HexCer 43:4;O2

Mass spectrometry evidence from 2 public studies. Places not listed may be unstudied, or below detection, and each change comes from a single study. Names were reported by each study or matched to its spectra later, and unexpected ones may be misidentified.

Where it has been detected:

feces (Mus musculus); 1 study
liver (Mus musculus); 1 study
brain (Mus musculus); 1 study